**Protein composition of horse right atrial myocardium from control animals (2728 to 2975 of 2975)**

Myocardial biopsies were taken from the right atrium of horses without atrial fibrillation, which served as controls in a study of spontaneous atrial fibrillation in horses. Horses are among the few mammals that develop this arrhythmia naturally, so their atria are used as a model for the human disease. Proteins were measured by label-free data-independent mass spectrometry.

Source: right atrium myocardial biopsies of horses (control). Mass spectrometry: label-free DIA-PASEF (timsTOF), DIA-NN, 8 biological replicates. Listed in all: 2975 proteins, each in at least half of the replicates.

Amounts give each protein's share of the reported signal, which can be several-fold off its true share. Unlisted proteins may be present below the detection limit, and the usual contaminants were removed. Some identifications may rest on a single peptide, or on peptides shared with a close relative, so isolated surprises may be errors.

Isoform of A0A9L0SPW5, UAP56-interacting factor (FYTTD1): 8.7 ppm; dCTP pyrophosphatase 1 (DCTPP1): 8.6 ppm; Isoform of A0A9L0TFF0, RELA proto-onco, NF-kB subunit (RELA): 8.6 ppm; Isoform of F6ZYE1, Dehydrogenase/reductase 7 (DHRS7): 8.6 ppm; Isoform of F7D6P8, Ribosome binding protein 1 (RRBP1): 8.6 ppm; Isoform of A0A9L0T164, V-type proton ATPase subunit a (ATP6V0A1): 8.6 ppm; Isoform of A0A5F5PRC2, Collagen type XXI alpha 1 chain (COL21A1): 8.6 ppm; Isoform of F6TMW7, Ubiquitin conjugating enzyme E2 H (UBE2H): 8.5 ppm; Isoform of A0A9L0T4U2, FERM, ARH/RhoGEF and pleckstrin domain protein 2 (FARP2): 8.5 ppm; Dynactin subunit 4 (DCTN4): 8.5 ppm; Pyroglutamyl-peptidase I (PGPEP1): 8.4 ppm; Isoform of A0A9L0T0U5, CDGSH iron sulfur domain 2 (CISD2): 8.4 ppm; Small ribosomal subunit protein mS39 (LOC111771997): 8.4 ppm; D-aminoacyl-tRNA deacylase 2 (DTD2): 8.4 ppm; Isoform of A0A3Q2HHC7, Membrane cofactor protein (LOC100057176): 8.4 ppm; Isoform of A0A9L0T9Z1, Cytosolic iron-sulfur assembly component 1 (CIAO1): 8.4 ppm; Isoform of A0A9L0STX3, Ectonucleoside triphosphate diphosphohydrolase 1 (ENTPD1): 8.4 ppm; Solute carrier family 16 member 1 (SLC16A1): 8.3 ppm; small monomeric GTPase (RAB27A): 8.3 ppm; Centrin 2 (CETN2): 8.3 ppm; Isoform of F7AG27, NAD-dependent protein lipoamidase sirtuin-4, mitochondrial (SIRT4): 8.3 ppm; Isoform of A0A9L0SXW3, CUGBP Elav-like family member 1 (CELF1): 8.2 ppm; DnaJ heat shock protein family (Hsp40) member C8 (DNAJC8): 8.2 ppm; Isoform of F6W2Q3, Actin related protein 2/3 complex inhibitor (ARPIN): 8.2 ppm.
Coatomer subunit gamma (COPG1): 8.1 ppm; Isoform of A0A3Q2HEE5, Calponin (CNN2): 8.1 ppm; Chloride intracellular channel 2 (CLIC2): 8.1 ppm; Isoform of A0A9L0SRM1, Perilipin 3 (PLIN3): 8.1 ppm; Late endosomal/lysosomal adaptor, MAPK and MTOR activator 2 (LAMTOR2): 8.1 ppm; Insulin-like growth factor-binding protein 5 (IGFBP5): 8 ppm; Protein IMPACT (IMPACT): 8 ppm; Isoform of A0A9L0SSB6, Oxidoreductase NAD binding domain containing 1 (OXNAD1): 8 ppm; Cadherin 19 (CDH19): 8 ppm; Hippocalcin like 1 (HPCAL1): 8 ppm; Ubiquilin 2 (UBQLN2): 8 ppm; Isoform of F7DU11, Acylglycerol kinase (AGK): 7.9 ppm; Ig-like domain-containing protein (A0A3Q2HG43): 7.9 ppm; Farnesyl diphosphate synthase (FDPS): 7.9 ppm; Isoform of F7CWR6, phosphatidylinositol-3-phosphatase (MTMR6): 7.9 ppm; Isoform of F7CKR6, Pre-mRNA processing factor 4 (PRPF4): 7.9 ppm; Taxilin beta (TXLNB): 7.8 ppm; Isoform of A0A9L0T5G9, F-box protein 3 (FBXO3): 7.7 ppm; Isoform of F6UUX5, Ribosomal protein L3 (RPL3): 7.7 ppm; Isoform of A0A9L0TDD4, Protein O-glucosyltransferase 1 (POGLUT1): 7.7 ppm; Polysaccharide biosynthesis domain containing 1 (PBDC1): 7.7 ppm; Isoform of A0A9L0TTN2, Sorting nexin (SNX6): 7.7 ppm; Isoform of A0A5F5PFQ7, Rap guanine nucleotide exchange factor 1 (RAPGEF1): 7.7 ppm; Exosome component 4 (EXOSC4): 7.7 ppm.
G protein nucleolar 1 (putative) (GNL1): 7.7 ppm; Isoform of F6TNA9, Ring finger and CHY zinc finger domain containing 1 (RCHY1): 7.6 ppm; ATPase H+ transporting V1 subunit D (ATP6V1D): 7.6 ppm; GCS light chain (GCLM): 7.6 ppm; Isoform of A0A9L0TD65, Small nuclear ribonucleoprotein E (SNRPE): 7.6 ppm; Dolichyl-diphosphooligosaccharide--protein glycosyltransferase 48 kDa subunit (DDOST): 7.6 ppm; Isoform of A0A9L0T7N8, Keratocan (KERA): 7.5 ppm; Isoform of A0A9L0S0F2, Arsenite methyltransferase (AS3MT): 7.5 ppm; Isoform of A0A5F5PID7, RAD52 motif-containing protein 1 (RDM1): 7.4 ppm; Choline transporter-like protein (SLC44A1): 7.4 ppm; Isoform of A0A9L0T611, Mitogen-activated protein kinase kinase 1 (MAP2K1): 7.4 ppm; Isoform of A0A5F5PKB4, Uncharacterized protein (RPS15): 7.4 ppm; Isoform of A0A5F5PYR8, AKT serine/threonine kinase 2 (AKT2): 7.3 ppm; Isoform of F6V9H5, NAD(P) dependent steroid dehydrogenase-like (NSDHL): 7.3 ppm; Isoform of A0A9L0R8K2, Active breakpoint cluster region-related protein (ABR): 7.2 ppm; Large ribosomal subunit protein mL43 (MRPL43): 7.2 ppm; Dehydrogenase/reductase 7C (DHRS7C): 7.1 ppm; Isoform of F6WJX8, E3 ubiquitin-protein ligase (NEDD4L): 7.1 ppm; Dihydroorotate dehydrogenase (quinone), mitochondrial (DHODH): 7.1 ppm; Resistin (RETN): 7.1 ppm; Isoform of A0A9L0SE12, Protein phosphatase 1 regulatory subunit (PPP1R3D): 7.1 ppm; Isoform of A0A3Q2IH91, procollagen-lysine 5-dioxygenase (PLOD2): 7.1 ppm; Isoform of A0A9L0SZ30, Sec1 family domain containing 1 (SCFD1): 7.1 ppm; Isoform of A0A3Q2I0T3, Coiled-coil domain containing 91 (CCDC91): 7 ppm.
Arginyl aminopeptidase (RNPEP): 7 ppm; Isoform of A0A9L0SMJ8, LUC7 like 2, pre-mRNA splicing factor (LUC7L2): 7 ppm; Isoform of A0A9L0T7V4, Peptidyl-tRNA hydrolase 2 (PTRH2): 6.9 ppm; Vacuolar protein sorting 36 homolog (VPS36): 6.9 ppm; procollagen-lysine 5-dioxygenase (PLOD3): 6.9 ppm; Isoform of F6SHV6, Casein kinase 1 alpha 1 (CSNK1A1): 6.9 ppm; Transmembrane p24 trafficking protein 5 (TMED5): 6.8 ppm; guanylate cyclase (GUCY1B1): 6.8 ppm; Isoform of F6TJE9, Tyrosine kinase 2 (TYK2): 6.8 ppm; Aprataxin (APTX): 6.8 ppm; Protein cereblon (CRBN): 6.8 ppm; Isoform of A0A5F5PGU3, Family with sequence similarity 171 member B (FAM171B): 6.8 ppm; Reticulocalbin 2 (RCN2): 6.7 ppm; gamma-glutamylcyclotransferase (GGCT): 6.7 ppm; Isoform of A0A3Q2LBD5, Inositol 1,4,5-trisphosphate receptor (ITPR3): 6.7 ppm; Isoform of F7DY24, DnaJ heat shock protein family (Hsp40) member C28 (DNAJC28): 6.7 ppm; Uncharacterized protein (RPL35): 6.7 ppm; Isoform of A0A9L0RRN9, Catenin alpha 1 (CTNNA1): 6.7 ppm; Ubiquitin conjugating enzyme E2 M (UBE2M): 6.7 ppm; CD163 molecule (CD163): 6.7 ppm; Isoform of F6YHV2, Synapsin II (SYN2): 6.7 ppm; Isoform of F7BQG1, Nudix hydrolase 15 (NUDT15): 6.7 ppm; Secretion associated Ras related GTPase 1A (SAR1A): 6.7 ppm; Isoform of F6R5Y2, Serpin family A member 5 (SERPINA5): 6.7 ppm.
Signal transducer and activator of transcription (STAT5A): 6.7 ppm; Isoform of A0A9L0R4J8, Coiled-coil domain containing 51 (CCDC51): 6.6 ppm; Isoform of F6Z904, RAB5A, member RAS onco family (RAB5A): 6.6 ppm; Isoform of F6XAB0, Synaptosome associated protein 23 (SNAP23): 6.6 ppm; Isoform of A0A9L0RNQ0, Vesicle trafficking 1 (VTA1): 6.5 ppm; Thyroid hormone receptor interactor 6 (TRIP6): 6.5 ppm; Isoform of A0A9L0RK88, BCL2 associated agonist of cell death (BAD): 6.5 ppm; Isoform of F6VT48, Papilin, proteoglycan like sulfated glycoprotein (PAPLN): 6.4 ppm; Isoform of A0A9L0T149, MAP7 domain containing 1 (MAP7D1): 6.4 ppm; Isoform of F6XFJ1, Dynein light chain Tctex-type 1 (DYNLT1): 6.4 ppm; Isoform of A0A9L0S029, 60S ribosomal protein L37a (RPL37A): 6.4 ppm; Creatine kinase U-type, mitochondrial (LOC100056283): 6.3 ppm; Junction plakoglobin (JUP): 6.3 ppm; Isoform of F7E0J7, Ankyrin repeat domain 16 (ANKRD16): 6.3 ppm; Isoform of F6Y397, Sorting nexin 4 (SNX4): 6.3 ppm; Isoform of F7C5S4, Importin 5 (IPO5): 6.2 ppm; Isoform of F6SFH9, Charged multivesicular body protein 6 (CHMP6): 6.2 ppm; Isoform of A0A9L0RBM9, Tumor protein D52 (LOC111767442): 6.2 ppm; Isoform of A0A9L0SVJ4, Protein kinase C gamma (PRKCG): 6.1 ppm; Isoform of F7AB03, Granulin (GRN): 6.1 ppm; Isoform of A0A9L0TGT6, Mitochondrial translation release factor 1 (MTRF1): 6.1 ppm; Cytidine/uridine monophosphate kinase 2 (CMPK2): 6.1 ppm; Isoform of F6Q474, Protein phosphatase, Mg2+/Mn2+ dependent 1K (PPM1K): 6 ppm; Deoxyhypusine hydroxylase (DOHH): 6 ppm.
CDGSH iron sulfur domain 3 (CISD3): 6 ppm; Isoform of F6SUC3, Myosin heavy chain 3 (MYH3): 6 ppm; Isoform of A0A3Q2ID12, DNA mismatch repair protein (MSH6): 6 ppm; Isoform of F6Z3H5, Trans-2,3-enoyl-CoA reductase like (TECRL): 6 ppm; VPS37C subunit of ESCRT-I (VPS37C): 6 ppm; TGF-beta activated kinase 1 (MAP3K7) binding protein 1 (TAB1): 6 ppm; Cysteine-rich secretory protein 3 (CRISP3): 5.8 ppm; Isoform of F7AZK8, Syntrophin beta 1 (SNTB1): 5.8 ppm; Oxysterol binding protein (OSBP): 5.8 ppm; Isoform of A0A3Q2I8J5, Ecm29 proteasome adaptor and scaffold (ECPAS): 5.8 ppm; Isoform of F7E2T3, Tetratricopeptide repeat domain 1 (TTC1): 5.8 ppm; Isoform of F7A7R1, Autophagy related 4B cysteine peptidase (ATG4B): 5.7 ppm; Isoform of A0A3Q2I6U4, Contactin-1 (CNTN1): 5.7 ppm; Interferon induced protein with tetratricopeptide repeats 5 (A0A9L0S3I7): 5.7 ppm; Isoform of F7BBH3, 26S proteasome non-ATPase regulatory subunit 5 (PSMD5): 5.7 ppm; Isoform of A0A5F5PSA8, Transmembrane protein 38A (TMEM38A): 5.6 ppm; CD248 molecule (CD248): 5.6 ppm; Isoform of A0A9L0RU32, Ubiquitin family domain containing 1 (UBFD1): 5.5 ppm; Isoform of F6YDI4, Lys-63-specific deubiquitinase (BRCC3): 5.5 ppm; Isoform of F6ZDW1, Erythrocyte membrane protein band 4.2 (EPB42): 5.5 ppm; Isoform of F6Y6P9, Biorientation of chromosomes in cell division 1 (BOD1): 5.5 ppm; Isoform of A0A3Q2KYL7, F-box protein 40 (FBXO40): 5.5 ppm; RNA binding motif protein 12 (RBM12): 5.4 ppm; Metallo-beta-lactamase domain containing 2 (MBLAC2): 5.4 ppm.
Isoform of A0A5F5PTB2, Neuromodulin (GAP43): 5.4 ppm; Ig-like domain-containing protein (LOC100065733): 5.4 ppm; Isoform of A0A3Q2KRB1, inositol-polyphosphate 5-phosphatase (INPP5A): 5.4 ppm; Isoform of F6QIV1, Uncharacterized protein (LRRC59): 5.3 ppm; Isoform of F6YNX6, Calcium/calmodulin dependent protein kinase I (CAMK1): 5.3 ppm; Isoform of A0A9L0RHF0, ArfGAP with FG repeats 1 (AGFG1): 5.3 ppm; Isoform of F6Y9U1, Secretory carrier-associated membrane protein (SCAMP1): 5.2 ppm; Isoform of F6WQ37, Phosphatase and tensin homolog (PTEN): 5.2 ppm; H1.10 linker histone (H1-10): 5.1 ppm; Isoform of A0A9L0RZI5, GRIP1 associated protein 1 (GRIPAP1): 5.1 ppm; Isoform of F6ZU26, Ubiquitin specific peptidase 21 (USP21): 5.1 ppm; Pre-mRNA processing factor 8 (PRPF8): 5.1 ppm; L antigen family member 3 (LAGE3): 5 ppm; Retinol dehydrogenase 14 (RDH14): 5 ppm; Isoform of F6VSE4, DDB1 and CUL4 associated factor 11 (DCAF11): 5 ppm; Isoform of A0A9L0TH63, protein-tyrosine-phosphatase (PTPRG): 5 ppm; Isoform of A0A3Q2ILE3, calcium/calmodulin-dependent protein kinase (CAMK2G): 5 ppm; Isoform of A0A9L0RT83, F-box protein 2 (FBXO2): 5 ppm; Signal recognition particle subunit SRP72 (SRP72): 5 ppm; Isoform of A0A9L0TCM5, Haloacid dehalogenase like hydrolase domain containing 3 (HDHD3): 5 ppm; DNA-directed RNA polymerase subunit (POLR2I): 5 ppm; Mitochondrial ribosomal protein S34 (MRPS34): 4.9 ppm; Chromosome 6 open reading frame 136 (C6orf136): 4.9 ppm; Isoform of A0A3Q2HBW2, Actin filament associated protein 1 like 2 (AFAP1L2): 4.8 ppm.
WAP domain-containing protein (LOC102148710): 4.8 ppm; Isoform of A0A3Q2LPN3, SH3 domain-binding glutamic acid-rich-like protein (SH3BGRL2): 4.8 ppm; Isoform of F6Q3R5, Phosphoserine aminotransferase (PSAT1): 4.8 ppm; Deoxyuridine 5'-triphosphate nucleotidohydrolase (DUT): 4.7 ppm; Heat shock protein family A (Hsp70) member 12B (HSPA12B): 4.7 ppm; Filaggrin 2 (FLG2): 4.7 ppm; AlkB homolog 7 (ALKBH7): 4.7 ppm; Dystonin (DST): 4.7 ppm; Isoform of F6U072, ER membrane protein complex subunit 1 (EMC1): 4.6 ppm; RAN guanine nucleotide release factor (RANGRF): 4.6 ppm; Isoform of A0A3Q2IEX7, CD2 associated protein (CD2AP): 4.5 ppm; Isoform of A0A9L0RM79, Ig-like domain-containing protein (LOC100068447): 4.5 ppm; Isoform of A0A3Q2H3Q9, Coiled-coil domain containing 141 (CCDC141): 4.5 ppm; Transgelin (TAGLN3): 4.5 ppm; Isoform of F7CG24, Phospholipase A2 activating protein (PLAA): 4.4 ppm; ATP-dependent RNA helicase (EIF4A1): 4.4 ppm; Isoform of A0A9L0T322, Tubulin-specific chaperone D (TBCD): 4.4 ppm; tRNA methyltransferase 5 (TRMT5): 4.4 ppm; Nuclear casein kinase and cyclin dependent kinase substrate 1 (NUCKS1): 4.3 ppm; Isoform of A0A5F5PJF4, Ragulator complex protein LAMTOR1 (LAMTOR1): 4.3 ppm; Isoform of A0A9L0T4T1, Zinc finger C2HC-type containing 1A (ZC2HC1A): 4.3 ppm; Prothymosin alpha (LOC100051754): 4.3 ppm; Brain abundant membrane attached signal protein 1 (BASP1): 4.3 ppm; Diphosphomevalonate decarboxylase (MVD): 4.2 ppm.
Isoform of F6WDK5, Small ribosomal subunit protein mS25 (MRPS25): 4.2 ppm; Isoform of F6X1C9, Mitochondrial translational initiation factor 3 (MTIF3): 4.1 ppm; Isoform of A0A9L0RI93, Nexilin F-actin binding protein (NEXN): 4.1 ppm; Isoform of F7A7E6, Vacuolar protein sorting 4 homolog B (VPS4B): 4 ppm; Isoform of F7C979, BRCA1 associated protein (BRAP): 4 ppm; Basic leucine zipper and W2 domains 2 (BZW2): 4 ppm; Isoform of A0A3Q2IDI2, Doublecortin like kinase 1 (DCLK1): 4 ppm; Isoform of A0A9L0SU81, Coiled-coil domain containing 127 (CCDC127): 3.9 ppm; Isoform of A0A9L0RZE8, Nuclear receptor binding protein 1 (NRBP1): 3.9 ppm; Isoform of F6R9E6, Sperm antigen with calponin homology and coiled-coil domains 1 (SPECC1): 3.9 ppm; Uncharacterized protein (HMGN1): 3.8 ppm; Isoform of A0A9L0REI5, Mitochondrial ribosome recycling factor (MRRF): 3.8 ppm; Isoform of A0A3Q2LKQ3, non-specific serine/threonine protein kinase (MARK1): 3.7 ppm; Isoform of F7DLU0, Metaxin 1 (MTX1): 3.7 ppm; Isoform of F6XUQ9, non-specific serine/threonine protein kinase (ROCK1): 3.7 ppm; Isoform of A0A9L0TEY3, Uncharacterized protein (STARD9): 3.7 ppm; Isoform of F6SCH8, Target of myb1 membrane trafficking protein (TOM1): 3.6 ppm; Cytochrome b5 reductase 1 (CYB5R1): 3.6 ppm; Uncharacterized protein (A0A9L0TMM9): 3.6 ppm; Isoform of F6V9U8, Zyg-11 related cell cycle regulator (ZER1): 3.6 ppm; Poly(A) binding protein cytoplasmic 4 like (PABPC4L): 3.6 ppm; Serine protease 57 (PRSS57): 3.5 ppm; Isoform of A0A5F5PUL5, Guanine nucleotide-binding protein subunit gamma (GNG2): 3.5 ppm; ATP synthase F1 subunit delta (ATP5F1D): 3.4 ppm.
WD repeat and FYVE domain containing 1 (WDFY1): 3.4 ppm; Uncharacterized protein (C1H15orf61): 3.2 ppm; Phosphofurin acidic cluster sorting protein 1 (PACS1): 3.1 ppm; Isoform of A0A9L0S5E0, Peroxisomal biogenesis factor 19 (PEX19): 3.1 ppm; Isoform of F7B2J9, Lymphocyte antigen 9 (LY9): 3.1 ppm; Isoform of A0A9L0TC47, TP53RK binding protein (TPRKB): 3 ppm; Isoform of A0A5F5PPS9, Cathepsin H (LOC111775628): 3 ppm; Isoform of A0A9L0R7N7, Abhydrolase domain containing 4, N-acyl phospholipase B (ABHD4): 2.9 ppm; Chromosome 24 C14orf180 homolog (C24H14orf180): 2.9 ppm; Isoform of F7AQB8, Mitochondrial ribosomal protein S9 (MRPS9): 2.8 ppm; Histone-lysine N-methyltransferase SETMAR (LOC100059905): 2.7 ppm; MAGUK p55 scaffold protein 4 (MPP4): 2.7 ppm; Isoform of A0A9L0TF86, Peroxidasin (PXDN): 2.7 ppm; Transcription elongation factor A1 (TCEA1): 2.6 ppm; LETM1 domain containing 1 (LETMD1): 2.6 ppm; Transmembrane protein 35A (TMEM35A): 2.6 ppm; Lectin, mannose binding 2 like (LMAN2L): 2.6 ppm; Nitric oxide synthase (NOS3): 2.5 ppm; Isoform of F6QYF7, Eukaryotic translation initiation factor 4 gamma 1 (EIF4G1): 2.5 ppm; Isoform of A0A9L0R2C2, DnaJ heat shock protein family (Hsp40) member B1 (DNAJB1): 2.4 ppm; Isoform of F6T9Q0, Sperm associated antigen 9 (SPAG9): 2.2 ppm; C-C motif chemokine (LOC100630171): 2.2 ppm; Isoform of F7BS93, Phosphopantothenoylcysteine decarboxylase (PPCDC): 2 ppm; Endomucin (EMCN): 2 ppm.
Isoform of A0A9L0R0B4, G protein subunit alpha 11 (GNA11): 1.7 ppm; Isoform of F6V954, Phosphatidylinositol-3,5-bisphosphate 3-phosphatase (MTM1): 1.6 ppm; Isoform of A0A9L0T295, X-ray repair cross complementing 6 (XRCC6): 1.6 ppm; Isoform of A0A9L0S0A8, STEAP4 metalloreductase (STEAP4): 1.6 ppm; Isoform of A0A9L0TIZ5, Methyltransferase like 15 (METTL15): 1.5 ppm; Probable RNA polymerase II nuclear localization protein SLC7A6OS (SLC7A6OS): 1.5 ppm; Isoform of F6X854, Protein phosphatase 4 catalytic subunit (PPP4C): 1.4 ppm; Proline dehydrogenase (LOC100050480): 1.4 ppm.